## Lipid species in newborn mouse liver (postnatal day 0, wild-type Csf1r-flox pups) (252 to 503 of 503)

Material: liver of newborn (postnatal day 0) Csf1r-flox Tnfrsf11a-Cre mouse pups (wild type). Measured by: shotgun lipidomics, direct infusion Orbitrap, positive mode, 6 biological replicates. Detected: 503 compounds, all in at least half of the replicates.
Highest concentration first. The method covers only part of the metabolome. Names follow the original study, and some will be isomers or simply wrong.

PA 36:3
TG 51:7
TG 50:6
LPC 26:0
LPE 18:2
LPC 22:0
LPC 20:3
DG 34:3
DG 38:3
SM with a 20:3 acyl chain
PE O-36:2
SM 18:1;O2/14:0
PC 40:2
PC 40:3
PE 34:0
PA 38:4
PE 42:5
PE 42:7
TG 58:11
Hex2Cer 18:1;O2/22:0
PE 42:6
TG 55:4
Cer 18:1;O2/20:0
HexCer 18:1;O2/24:2
TG 57:10
PC 42:4
TG 60:5
PE O-40:4
TG 58:2
TG 44:0
Hex2Cer 18:1;O2/16:0
TG 42:2
TG 56:1
PE O-38:6
DG 36:0
DG 32:2
PS 44:6 [seen in 5 of 6]
PE O-36:0
PA 38:6 [seen in 5 of 6]
PE 36:6
PE 38:1
DG 30:0
TG 57:6
LPC O-20:5
PE 40:3
LPC 26:1
TG 49:3
PG 38:5
DG 38:5
PE 42:4
PC O-34:2
DG 38:6
PE 40:2
CE 24:3
PC O-38:6
LPE 22:4
DG 40:6
MG 14:0 [seen in 4 of 6]
PS 32:0 [seen in 4 of 6]
TG 57:7 [seen in 5 of 6]
HexCer 18:0;O2/20:3
PE O-40:7
PC O-38:2
PC O-40:7
PG 38:6
TG 49:0
TG 60:3
HexCer 18:0;O2/16:0
LPC 24:1
PE 34:4
PG 38:3
TG 60:2
PG 32:1
TG 44:3
PS 32:1 [seen in 3 of 6]
PE 32:2
TG 60:4
CE 22:0
DG 30:1
Cer 18:1;O2/22:2
PC 40:1
TG 62:14
MG 16:1 [seen in 3 of 6]
PC O-40:3
PG 40:5
PC 44:6
TG 47:2
PS 42:7 [seen in 3 of 6]
SM 18:1;O2/20:1
Cer 18:1;O2/22:1
TG 57:9
PS 44:5 [seen in 3 of 6]
TG 47:1 [seen in 5 of 6]
CE 16:2 [seen in 5 of 6]
PA 34:3 [seen in 4 of 6]
PC 44:7
PG 40:7
PE 42:1
DG 40:5
Cer 18:1;O2/12:0
TG 54:9 [seen in 5 of 6]
HexCer 18:0;O2/18:2
DG 40:7
TG 55:2
PC O-38:1
LPE 20:3
TG 51:10
PC 36:7
TG 59:10
LPE 16:1
SM with a 26:2 acyl chain
TG 52:8 [seen in 4 of 6]
TG 57:5
PE 40:1
TG 60:13
TG 42:0
SM with a 18:2 acyl chain
LPC 18:3
PE O-40:8
CE 24:0
TG 49:5 [seen in 5 of 6]
TG 47:0
TG 40:1
Hex2Cer 18:1;O2/20:2
PE O-34:2
PC O-38:0
TG 58:1
Cer 18:1;O2/28:1
HexCer 18:1;O2/22:1 [seen in 5 of 6]
PC O-32:1
PG 36:4 [seen in 3 of 6]
LPC 20:2
LPC 22:4
LPC 20:1
PE 42:2
PC O-44:4
Cer 18:1;O2/16:1
PE 42:3
HexCer 18:0;O2/16:1
PC 40:0 [seen in 5 of 6]
Hex2Cer 18:1;O2/18:2
PE O-38:7
TG 59:7
PE 44:4
DG 28:0
Hex2Cer 18:1;O2/24:2
DG 40:4
PE 44:5 [seen in 4 of 6]
TG 59:8
PC O-42:4 [seen in 5 of 6]
HexCer 18:1;O2/22:2
TG 49:10 [seen in 4 of 6]
PC O-34:4
Cer 18:1;O2/26:1
TG 40:0 [seen in 5 of 6]
HexCer 18:1;O2/26:0
SM with a 18:4 acyl chain
PE O-42:8
TG 60:1
Hex2Cer 18:1;O2/20:0
PC O-40:1
PC O-40:2
PG 34:3 [seen in 3 of 6]
TG 57:4
Hex2Cer 18:1;O2/18:1
PE 44:6 [seen in 4 of 6]
PC O-42:1
SM with a 14:1 acyl chain
Cer 18:1;O2/26:0
PE 44:7 [seen in 4 of 6]
PE 44:8
DG 40:2 [seen in 4 of 6]
LPC O-24:0
TG 58:12
PC 38:0
PC O-30:0
HexCer 18:1;O2/26:1
TG 59:6
TG 49:6 [seen in 5 of 6]
PC O-40:0
PC 46:7 [seen in 4 of 6]
DG 40:1 [seen in 4 of 6]
Hex2Cer 18:1;O2/22:1 [seen in 4 of 6]
SM with a 20:2 acyl chain
Hex2Cer 18:1;O2/18:0 [seen in 5 of 6]
LPC O-22:6 or LPC 20:0
DG 40:3 [seen in 4 of 6]
Hex2Cer 18:1;O2/20:1
PE 28:0
DG 36:5 [seen in 4 of 6]
LPC 20:5
PC O-42:3
LPC 22:1
PC O-42:5
HexCer 18:1;O2/16:1
PE O-32:1 [seen in 5 of 6]
PE 30:1
TG 51:8 [seen in 4 of 6]
TG 51:0
PE 36:0 [seen in 5 of 6]
PC O-42:6
PC 46:6 [seen in 3 of 6]
PE O-36:5 [seen in 5 of 6]
TG 56:11 [seen in 4 of 6]
PC O-32:2
TG 45:1
TG 45:2
Cer 18:1;O2/14:0
TG 49:7 [seen in 4 of 6]
PC O-42:2 [seen in 4 of 6]
PE O-42:7 [seen in 4 of 6]
TG 39:3
TG 45:0
TG 47:5 [seen in 5 of 6]
PC O-42:7
TG 57:3 [seen in 5 of 6]
TG 59:5
LPC 24:5
TG 37:3 [seen in 5 of 6]
TG 47:3
PE O-42:6 [seen in 3 of 6]
HexCer 18:1;O2/16:2 [seen in 3 of 6]
PC O-32:5 [seen in 5 of 6]
LPC O-20:0
Cer 18:1;O2/26:2 [seen in 3 of 6]
LPC O-18:1
Cer 18:1;O2/18:1 [seen in 3 of 6]
TG 43:1 [seen in 4 of 6]
LPC O-22:0
LPC O-16:1
TG 37:4 [seen in 5 of 6]
LPC 24:2 [seen in 5 of 6]
LPC O-18:2
SM with a 16:3 acyl chain [seen in 4 of 6]
PC O-42:0 [seen in 3 of 6]
TG 55:1 [seen in 3 of 6]
LPC O-16:0
TG 57:2 [seen in 4 of 6]
LPC 24:4 [seen in 4 of 6]
TG 56:0 [seen in 3 of 6]
TG 64:2 [seen in 4 of 6]
TG 59:3 [seen in 3 of 6]
TG 58:13 [seen in 3 of 6]
TG 64:12 [seen in 3 of 6]
LPC 24:3 [seen in 3 of 6]
TG 61:9 [seen in 3 of 6]
TG 39:2 [seen in 3 of 6]
TG 41:0 [seen in 3 of 6]
TG 59:1 [seen in 3 of 6]
TG 64:7 [seen in 3 of 6]
TG 64:11 [seen in 3 of 6]
TG 39:1 [seen in 3 of 6]